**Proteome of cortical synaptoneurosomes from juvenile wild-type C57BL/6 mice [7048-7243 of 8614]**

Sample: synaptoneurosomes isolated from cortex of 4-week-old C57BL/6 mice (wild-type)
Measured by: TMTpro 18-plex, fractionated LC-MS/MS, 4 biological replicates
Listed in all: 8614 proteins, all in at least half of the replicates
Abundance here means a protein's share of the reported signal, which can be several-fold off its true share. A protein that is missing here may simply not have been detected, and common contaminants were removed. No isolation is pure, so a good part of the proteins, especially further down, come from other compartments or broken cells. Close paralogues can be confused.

Replication protein A 14 kDa subunit (Rpa3): 8.7 ppm, known location: nucleus; Probable tRNA (uracil-O(2)-)-methyltransferase (Trmt44): 8.7 ppm, known location: cytoplasm; Cysteine-rich hydrophobic domain-containing protein 1 (Chic1): 8.7 ppm, known location: cell membrane and cytoplasmic vesicle; UBX domain-containing protein 2A (Ubxn2a): 8.7 ppm, known location: Golgi and endoplasmic reticulum; Frizzled-3 (Fzd3): 8.7 ppm, known location: membrane and cell membrane; Cilia- and flagella-associated protein 300 (Cfap300): 8.7 ppm, known location: cytoplasm and cytoskeleton; Ras-related GTP-binding protein D (Rragd): 8.6 ppm, known location: cytoplasm and nucleus; Cilia- and flagella-associated protein 20 (Cfap20): 8.6 ppm, known location: nucleus and cytoplasm; PHD and RING finger domain-containing protein 1 (Phrf1): 8.6 ppm; Apolipoprotein C-I (Apoc1): 8.6 ppm, known location: secreted; Ubiquitin-conjugating enzyme E2 D1 (Ube2d1): 8.6 ppm, known location: cytoplasm; Protein MTSS 1 (Mtss1): 8.6 ppm, known location: cytoplasm and cytoskeleton; Secreted frizzled-related protein 1 (Sfrp1): 8.6 ppm, known location: secreted.
Protein HGH1 homolog (Hgh1): 8.6 ppm; G-protein coupled receptor 176 (Gpr176): 8.6 ppm, known location: cell membrane; PTB-containing, cubilin and LRP1-interacting protein (Pid1): 8.6 ppm, known location: cytoplasm; Palmitoyltransferase ZDHHC6 (Zdhhc6): 8.6 ppm, known location: endoplasmic reticulum; Pre-mRNA-splicing factor ISY1 homolog (Isy1): 8.6 ppm, known location: nucleus; Exosome complex exonuclease RRP42 (Exosc7): 8.6 ppm, known location: nucleus and nucleolus; Small conductance calcium-activated potassium channel protein 3 (Kcnn3): 8.6 ppm, known location: cell membrane and cytoplasm; ATP-binding cassette sub-family D member 1 (Abcd1): 8.6 ppm, known location: peroxisome and mitochondrion; Transcription factor E3 (Tfe3): 8.6 ppm, known location: cytoplasm and cytosol; Ubiquinol-cytochrome-c reductase complex assembly factor 3 (Uqcc3): 8.5 ppm, known location: mitochondrion; Sodium-coupled neutral amino acid transporter 7 (Slc38a7): 8.5 ppm, known location: lysosome and cell projection; E3 ubiquitin-protein ligase ZNRF2 (Znrf2): 8.5 ppm, known location: endosome membrane and lysosome; H(+)/Cl(-) exchange transporter 5 (Clcn5): 8.5 ppm, known location: Golgi and endosome membrane.
Transcription and mRNA export factor ENY2 (Eny2): 8.5 ppm, known location: nucleus and nucleoplasm; E3 ubiquitin-protein ligase MARCHF6 (Marchf6): 8.5 ppm, known location: endoplasmic reticulum; Kinesin-like protein KIF16B (Kif16b): 8.5 ppm, known location: cytoplasm and cytoskeleton; Translation machinery-associated protein 16 (Tma16): 8.5 ppm, known location: nucleus; Integrator complex subunit 11 (Ints11): 8.5 ppm, known location: nucleus and cytoplasm; SH3 domain-binding protein 1 (Sh3bp1): 8.5 ppm, known location: cell projection and cell junction; Serine hydroxymethyltransferase, cytosolic (Shmt1): 8.5 ppm, known location: cytoplasm; Serine/threonine-protein phosphatase 2A 65 kDa regulatory subunit A beta isoform (Ppp2r1b): 8.5 ppm; Histone deacetylase 1 (Hdac1): 8.5 ppm, known location: nucleus; Intraflagellar transport protein 88 homolog (Ift88): 8.5 ppm, known location: cytoplasm and cytoskeleton; von Willebrand factor (Vwf): 8.5 ppm, known location: secreted and extracellular space; Sideroflexin-4 (Sfxn4): 8.4 ppm, known location: mitochondrion; Polycystin-2 (Pkd2): 8.4 ppm, known location: cell projection and cilium membrane.
E3 ubiquitin-protein ligase RNF130 (Rnf130): 8.4 ppm, known location: membrane and cytoplasm; Zinc finger protein 708 (Zfp708): 8.4 ppm; BET1-like protein (Bet1l): 8.4 ppm, known location: Golgi; Protein-associating with the carboxyl-terminal domain of ezrin (Scyl3): 8.4 ppm, known location: cytoplasm and Golgi; Serine/threonine-protein kinase VRK1 (Vrk1): 8.4 ppm, known location: nucleus and cytoplasm; CD2 antigen cytoplasmic tail-binding protein 2 (Cd2bp2): 8.4 ppm, known location: cytoplasm and nucleus; Sestrin-3 (Sesn3): 8.4 ppm, known location: cytoplasm; Actin filament-associated protein 1-like 1 (Afap1l1): 8.4 ppm, known location: cytoplasm and cell projection; Pre-mRNA-processing factor 40 homolog B (Prpf40b): 8.4 ppm, known location: nucleus; RNA-binding protein 7 (Rbm7): 8.4 ppm, known location: nucleus and nucleoplasm; F-BAR and double SH3 domains protein 1 (Fchsd1): 8.4 ppm, known location: cytoplasm and perikaryon; Zinc finger and BTB domain-containing protein 20 (Zbtb20): 8.4 ppm, known location: nucleus; E3 ubiquitin ligase Rnf121 (Rnf121): 8.3 ppm, known location: endoplasmic reticulum.
Predicted gene, 56451 (Gm56451): 8.3 ppm; RUN domain-containing protein 1 (Rundc1): 8.3 ppm; UDP-N-acetylglucosamine transferase subunit ALG13 (Alg13): 8.3 ppm, known location: endoplasmic reticulum; Ligand-dependent nuclear receptor-interacting factor 1 (Lrif1): 8.3 ppm, known location: chromosome and nucleus; Golgi phosphoprotein 3-like (Golph3l): 8.3 ppm, known location: Golgi; Protein mono-ADP-ribosyltransferase PARP12 (Parp12): 8.3 ppm, known location: nucleus and Golgi; Uncharacterized protein C1orf122 homolog (1110065P20Rik): 8.3 ppm; Histone H3-like centromeric protein A (Cenpa): 8.3 ppm, known location: nucleus and chromosome; Voltage-dependent T-type calcium channel subunit alpha-1G (Cacna1g): 8.3 ppm; B9 domain-containing protein 1 (B9d1): 8.3 ppm, known location: cytoplasm and cytoskeleton; Synaptonemal complex protein 1 (Sycp1): 8.3 ppm, known location: nucleus and chromosome; Integrator complex subunit 2 (Ints2): 8.3 ppm, known location: nucleus and cytoplasm; Cyclin-dependent kinase 20 (Cdk20): 8.3 ppm, known location: nucleus and cytoplasm.
Trinucleotide repeat-containing gene 18 protein (Tnrc18): 8.2 ppm; Desumoylating isopeptidase 1 (Desi1): 8.2 ppm, known location: cytoplasm and nucleus; m7GpppN-mRNA hydrolase (Dcp2): 8.2 ppm, known location: cytoplasm and p-body; cAMP-dependent protein kinase inhibitor beta (Pkib): 8.2 ppm; Neutral amino acid transporter 9 (Slc38a9): 8.2 ppm, known location: lysosome and late endosome membrane; Divergent protein kinase domain 2A (Dipk2a): 8.2 ppm, known location: Golgi and cytoplasmic vesicle; SH3 domain-containing YSC84-like protein 1 (Sh3yl1): 8.2 ppm; Lateral signaling target protein 2 homolog (Zfyve28): 8.2 ppm, known location: cytoplasm and cytosol; Spatacsin (Spg11): 8.2 ppm, known location: cytoplasm and cytosol; FGGY carbohydrate kinase domain-containing protein (Fggy): 8.2 ppm; Dual specificity tyrosine-phosphorylation-regulated kinase 2 (Dyrk2): 8.2 ppm, known location: cytoplasm and nucleus; ADP-ribosylation factor-binding protein GGA2 (Gga2): 8.2 ppm, known location: Golgi and endosome membrane; USP6 N-terminal-like protein (Usp6nl): 8.2 ppm, known location: Golgi and cytoplasmic vesicle.
Endosome/lysosome-associated apoptosis and autophagy regulator 1 (Elapor1): 8.2 ppm, known location: cell membrane and late endosome membrane; AP-4 complex accessory subunit RUSC1 (Rusc1): 8.2 ppm, known location: cytoplasm and nucleus; Sharpin (Sharpin): 8.2 ppm, known location: cytoplasm and cytosol; Ig gamma-1 chain C region secreted form (Ighg1): 8.1 ppm, known location: secreted; Ataxin-1 (Atxn1): 8.1 ppm, known location: cytoplasm and nucleus; RNA-binding protein 34 (Rbm34): 8.1 ppm, known location: nucleus and nucleolus; DNA mismatch repair protein Msh6 (Msh6): 8.1 ppm, known location: nucleus and chromosome; Squalene monooxygenase (Sqle): 8.1 ppm, known location: microsome membrane and endoplasmic reticulum; Protein phosphatase Slingshot homolog 3 (Ssh3): 8.1 ppm, known location: cytoplasm and cytoskeleton; Translation machinery-associated protein 7 (Tma7): 8.1 ppm; PDZ and LIM domain protein 3 (Pdlim3): 8.1 ppm, known location: cytoplasm and myofibril; Mucolipin-1 (Mcoln1): 8.1 ppm, known location: late endosome membrane and lysosome; Ubiquitin carboxyl-terminal hydrolase 53 (Usp53): 8.1 ppm, known location: cell junction and tight junction.
Pantothenate kinase 3 (Pank3): 8.1 ppm, known location: cytoplasm; RNA demethylase ALKBH5 (Alkbh5): 8 ppm, known location: nucleus; Alpha-2-HS-glycoprotein (Ahsg): 8 ppm, known location: secreted; Rab11 family-interacting protein 1 (Rab11fip1): 8 ppm, known location: recycling endosome and cytoplasmic vesicle; Paraneoplastic antigen Ma2 homolog (Pnma2): 8 ppm, known location: nucleus and nucleolus; Synaptotagmin-16 (Syt16): 8 ppm; Amyloid protein-binding protein 2 (Appbp2): 8 ppm, known location: nucleus and cytoplasm; Di-N-acetylchitobiase (Ctbs): 8 ppm, known location: lysosome; Phospholipase A and acyltransferase 3 (Plaat3): 8 ppm, known location: cell membrane and cytoplasm; LHFPL tetraspan subfamily member 3 protein (Lhfpl3): 8 ppm, known location: membrane; Ankyrin repeat domain-containing protein 54 (Ankrd54): 8 ppm, known location: nucleus and cytoplasm; Beta-1,3-galactosyltransferase 6 (B3galt6): 8 ppm, known location: Golgi; DDB1- and CUL4-associated factor 1 (Dcaf1): 8 ppm, known location: cytoplasm and nucleus.
NADH dehydrogenase [ubiquinone] 1 alpha subcomplex subunit 4-like 2 (Ndufa4l2): 8 ppm; 4-galactosyl-N-acetylglucosaminide 3-alpha-L-fucosyltransferase 9 (Fut9): 8 ppm, known location: Golgi; Galectin-3-binding protein (Lgals3bp): 8 ppm, known location: secreted and extracellular space; Short transient receptor potential channel 4-associated protein (Trpc4ap): 8 ppm, known location: cytoplasm and perinuclear region; Actin filament-associated protein 1-like 2 (Afap1l2): 8 ppm, known location: cytoplasm; Intraflagellar transport protein 80 homolog (Ift80): 8 ppm, known location: cytoplasm and cytoskeleton; Protein preY, mitochondrial (Pyurf): 7.9 ppm, known location: mitochondrion; Uncharacterized aarF domain-containing protein kinase 2 (Adck2): 7.9 ppm, known location: mitochondrion and membrane; Ifngr2 protein (Ifngr2): 7.9 ppm; Protein N-terminal glutamine amidohydrolase (Ntaq1): 7.9 ppm, known location: cytoplasm and cytosol; Two pore calcium channel protein 1 (Tpcn1): 7.9 ppm, known location: lysosome and endosome membrane; Nicolin-1 (Nicn1): 7.9 ppm, known location: nucleus; Centrosomal protein of 135 kDa (Cep135): 7.9 ppm, known location: cytoplasm and cytoskeleton.
Protein arginine N-methyltransferase 9 (Prmt9): 7.9 ppm, known location: cytoplasm; Tax1-binding protein 3 (Tax1bp3): 7.9 ppm, known location: cytoplasm and nucleus; TBC1 domain family member 30 (Tbc1d30): 7.9 ppm, known location: cell membrane; Nicotinamide/nicotinic acid mononucleotide adenylyltransferase 1 (Nmnat1): 7.8 ppm, known location: nucleus and cytoplasm; Beta-1,4-galactosyltransferase 7 (B4galt7): 7.8 ppm, known location: Golgi; General transcription factor IIE subunit 1 (Gtf2e1): 7.8 ppm, known location: nucleus; U6 snRNA-associated Sm-like protein LSm5 (Lsm5): 7.8 ppm, known location: nucleus; RING finger protein 11 (Rnf11): 7.8 ppm, known location: early endosome and recycling endosome; Pseudouridylate synthase RPUSD4, mitochondrial (Rpusd4): 7.8 ppm, known location: mitochondrion and nucleus; Pre-mRNA-splicing factor SYF2 (Syf2): 7.8 ppm, known location: nucleus; Multivesicular body subunit 12A (Mvb12a): 7.8 ppm, known location: cytoplasm and cytoskeleton; DALR anticodon-binding domain-containing protein 3 (Dalrd3): 7.8 ppm; Multiple myeloma tumor-associated protein 2 homolog (Mmtag2): 7.8 ppm.
Calcium release-activated calcium channel protein 1 (Orai1): 7.8 ppm, known location: cell membrane and basolateral cell membrane; Polyadenylate-binding protein-interacting protein 2B (Paip2b): 7.8 ppm; DISP complex protein LRCH3 (Lrch3): 7.8 ppm, known location: cytoplasm; Afamin (Afm): 7.8 ppm, known location: secreted; Transient receptor potential cation channel subfamily M member 7 (Trpm7): 7.8 ppm, known location: cell membrane and cytoplasmic vesicle membrane; Magnesium transporter NIPA1 (Nipa1): 7.8 ppm, known location: cell membrane and early endosome; F-box only protein 44 (Fbxo44): 7.8 ppm; Lysosomal cobalamin transport escort protein LMBD1 (Lmbrd1): 7.8 ppm, known location: endoplasmic reticulum and lysosome; BTB/POZ domain-containing protein KCTD21 (Kctd21): 7.8 ppm; Neurotensin/neuromedin N (Nts): 7.8 ppm, known location: secreted and cytoplasmic vesicle; tRNA-dihydrouridine(20) synthase [NAD(P)+]-like (Dus2): 7.8 ppm, known location: cytoplasm and endoplasmic reticulum; KH homology domain-containing protein 4 (Khdc4): 7.7 ppm, known location: nucleus and cytoplasm; Zinc transporter ZIP3 (Slc39a3): 7.7 ppm, known location: cell membrane and apical cell membrane.
Pituitary tumor-transforming gene 1 protein-interacting protein (Pttg1ip): 7.7 ppm, known location: cell membrane and cytoplasm; Sarcospan (Sspn): 7.7 ppm, known location: cell membrane and sarcolemma; Guanylate-binding protein 3 (Gbp3): 7.7 ppm, known location: cytoplasm and perinuclear region; Diphthine--ammonia ligase (Dph6): 7.7 ppm; Papillary Renal Cell carcinoma (Translocation-associated) (Prcc): 7.7 ppm; Small ribosomal subunit protein uS14m (Mrps14): 7.7 ppm, known location: mitochondrion; ATP-dependent DNA helicase Q5 (Recql5): 7.7 ppm, known location: nucleus and nucleoplasm; Zinc finger protein 281 (Znf281): 7.7 ppm, known location: nucleus; Nuclear protein MDM1 (Mdm1): 7.7 ppm, known location: nucleus and cytoplasm; Protein O-mannose kinase (Pomk): 7.7 ppm, known location: endoplasmic reticulum; WD repeat-containing protein 75 (Wdr75): 7.7 ppm, known location: nucleus and nucleolus; Beclin 1-associated autophagy-related key regulator (Atg14): 7.7 ppm, known location: cytoplasm and endoplasmic reticulum; Catenin alpha-3 (Ctnna3): 7.7 ppm, known location: cytoplasm and cytoskeleton.
Insulin-like growth factor-binding protein 7 (Igfbp7): 7.7 ppm, known location: secreted; Mitochondrial import receptor subunit TOM7 homolog (Tomm7): 7.7 ppm, known location: mitochondrion; Large ribosomal subunit protein bL35m (Mrpl35): 7.7 ppm, known location: mitochondrion; Vesicular glutamate transporter 3 (Slc17a8): 7.7 ppm, known location: cytoplasmic vesicle and secretory vesicle; Caspase recruitment domain-containing protein 19 (Card19): 7.7 ppm, known location: endoplasmic reticulum and mitochondrion; Pre-mRNA-splicing factor 18 (Prpf18): 7.7 ppm, known location: nucleus; Proteasome subunit beta type-8 (Psmb8): 7.6 ppm, known location: cytoplasm and nucleus; Sodium/hydrogen exchanger 9 (Slc9a9): 7.6 ppm, known location: late endosome membrane and cell membrane; Arginine/serine-rich coiled-coil protein 2 (Rsrc2): 7.6 ppm; Nuclear valosin-containing protein-like (Nvl): 7.6 ppm, known location: nucleus and nucleolus; PI-PLC X domain-containing protein 2 (Plcxd2): 7.6 ppm, known location: nucleus; SAP30-binding protein (Sap30bp): 7.6 ppm, known location: nucleus; Arrestin domain-containing protein 1 (Arrdc1): 7.5 ppm, known location: cell membrane.
Protocadherin gamma A9 (Pcdhga9): 7.5 ppm; Mitotic-spindle organizing protein 2 (Mzt2): 7.5 ppm, known location: cytoplasm and cytoskeleton; Phospholipid phosphatase 1 (Plpp1): 7.5 ppm, known location: cell membrane and apical cell membrane; Ceramide glucosyltransferase (Ugcg): 7.5 ppm, known location: Golgi; Cilia- and flagella-associated protein 410 (Cfap410): 7.5 ppm, known location: cell projection and cilium; Large ribosomal subunit protein mL66 (Mrps18a): 7.5 ppm, known location: mitochondrion; Three-prime repair exonuclease 1 (Trex1): 7.5 ppm, known location: nucleus and cytoplasm; 1-phosphatidylinositol 4,5-bisphosphate phosphodiesterase eta-1 (Plch1): 7.5 ppm, known location: cytoplasm and membrane; Metal cation symporter ZIP14 (Slc39a14): 7.5 ppm, known location: cell membrane and apical cell membrane; RWD domain-containing protein 2A (Rwdd2a): 7.5 ppm; Tetraspanin-3 (Tspan3): 7.5 ppm, known location: membrane; Replication protein A 32 kDa subunit (Rpa2): 7.5 ppm, known location: nucleus and pml body; Proton-coupled amino acid transporter 1 (Slc36a1): 7.5 ppm, known location: cell membrane and apical cell membrane.
Survival motor neuron protein (Smn1): 7.5 ppm, known location: nucleus and gem; ATP-dependent RNA helicase DDX51 (Ddx51): 7.5 ppm, known location: nucleus and nucleolus; FERM and PDZ domain-containing protein 1 (Frmpd1): 7.5 ppm, known location: cytoplasm and cytosol; N-acetylneuraminate (7)9-O-acetyltransferase (Casd1): 7.5 ppm, known location: Golgi; G-protein coupled receptor 22 (Gpr22): 7.4 ppm, known location: cell membrane; Modulator of apoptosis 1 (Moap1): 7.4 ppm, known location: cytoplasm and cytosol; Zinc finger MYM-type protein 2 (Zmym2): 7.4 ppm, known location: nucleus; Neurotensin receptor type 2 (Ntsr2): 7.4 ppm, known location: cell membrane; Ankyrin repeat and SOCS box protein 3 (Asb3): 7.4 ppm, known location: cytoplasm; Peptide chain release factor 1-like, mitochondrial (Mtrf1l): 7.4 ppm, known location: mitochondrion; Hexokinase HKDC1 (Hkdc1): 7.4 ppm, known location: cytoplasm and mitochondrion; Pyridine nucleotide-disulfide oxidoreductase domain-containing protein 1 (Pyroxd1): 7.4 ppm, known location: nucleus and cytoplasm; Decorin (Dcn): 7.4 ppm, known location: secreted and extracellular space.
Small integral membrane protein 20 (Smim20): 7.4 ppm, known location: mitochondrion and secreted.